Lipids in aerial parts of rice (Oryza sativa Nipponbare), negative-ion LC-MS

Whole aerial parts of five-week-old rice plants (cultivar Nipponbare), grown on soil in a greenhouse, were freeze-dried and milled. Lipids were extracted with methyl tert-butyl ether and methanol. They were separated by reversed-phase liquid chromatography and detected by quadrupole time-of-flight mass spectrometry in negative-ion mode. Annotation used MS-DIAL 4, a lipid atlas software based on retention time and fragmentation spectra.

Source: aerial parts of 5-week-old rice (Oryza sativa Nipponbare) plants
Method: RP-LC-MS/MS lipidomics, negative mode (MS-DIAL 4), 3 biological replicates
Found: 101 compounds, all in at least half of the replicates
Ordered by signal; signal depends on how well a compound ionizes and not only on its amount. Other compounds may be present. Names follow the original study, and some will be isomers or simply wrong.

rank	molecule
1	MGDG 18:3_18:3
2	SQDG 18:3_18:3
3	DGDG 18:3_18:3
4	SQDG 16:0_18:3
5	PC 16:0_18:2
6	PG 16:0_18:3
7	PG 16:1_18:3
8	DGDG 16:0_18:2
9	DGDG 16:0_18:3
10	SQDG 18:2_18:3
11	MGDG 18:2_18:3
12	HexCer 18:1;O3/22:0;O
13	PG 16:0_16:1
14	PE 16:0_18:2
15	PC 16:0_18:3
16	ADGGA 16:0_16:0_18:2
17	SQDG 16:0_16:0
18	PC 16:0_18:1
19	DGDG 18:2_18:3
20	PE 18:2_18:2
21	DGDG 18:0_18:3
22	SQDG 16:0_18:2
23	PC 18:2_18:2
24	PI 16:0_18:2
25	PG 16:0_16:0
26	DGDG 16:0_18:1
27	AHexSIS 16:0
28	HexCer 18:1;O3/20:0;O
29	MGDG 16:0_18:3
30	MGDG 18:2_18:2
31	SQDG 17:0_18:3
32	PE 16:0_18:3
33	Cer-NP t18:0/24:0
34	HexCer 18:1;O3/24:0;O
35	PA-Me 16:0_18:2
36	PC 18:2_18:3
37	HexCer 16:2;O2/26:0;O
38	PG 16:0_18:2
39	ADGGA 16:0_16:0_18:3
40	PC 18:1_18:2
41	MGDG 16:0_18:2
42	PC 18:0_18:3
43	PG 18:3_18:3
44	PE 18:1_18:2
45	PA-Me 18:2_18:3
46	SQDG 18:0_18:3
47	DGDG 18:1_18:3
48	AHexSIS 18:2
49	PI 16:0_18:3
50	Cer-AP t18:0/24:0+O
51	MGDG 16:0_18:1
52	FA 18:2
53	PG 16:0_18:1
54	FA 18:3
55	SQDG 15:0_18:3
56	AHexSIS 18:3
57	SQDG 18:1_18:3
58	PG 16:0_18:0
59	PE 18:2_18:3
60	ADGGA 16:0_18:2_18:2
61	HexCer 18:1;O3/26:0;O
62	PA-Me 18:2_18:2
63	PE 18:0_18:2
64	PE 24:0_18:2
65	AHexSTS 16:0
66	FA 16:0
67	PA-Me 16:0_18:3
68	PA-Me 18:3_18:3
69	FA 24:0
70	PC 18:0_18:2
71	PC 18:3_18:3
72	PG 18:3_18:4
73	PE 18:3_18:3
74	MGDG 18:1_18:2
75	PG 18:0_16:1
76	DGDG 18:0_18:2
77	DGDG 17:0_18:3
78	FA 18:0
79	PE 20:1_18:2
80	PS 24:0_18:2
81	Cer-AP t18:1/24:0+O
82	DGGA 16:0_18:2
83	MGDG 16:1_18:3
84	PE 22:0_18:2
85	PI 18:2_18:3
86	FA 26:0
87	AHexSIS 18:0
88	PC 18:0_18:1
89	PE 20:0_18:2
90	MGDG 18:0_18:2
91	PI 18:0_18:2
92	PI 16:0_18:1
93	DGDG 16:1_18:3
94	PI 18:1_18:3
95	AHexSTS 18:0
96	FA 18:1
97	SQDG 18:0_18:2
98	Cer-NP t18:1/24:0
99	PE 20:0_18:3
100	Cer-AP t18:1/22:0+O
101	FA 20:2

MGDG 18:3_18:3 is by far the most intense species. This fits rice being an '18:3 plant', which assembles its galactolipids mainly through the endoplasmic reticulum (eukaryotic) pathway. Acyl diacylglyceryl glucuronides (ADGGA), a lesser-known glycolipid class, are also prominent; intensities are not directly comparable between classes.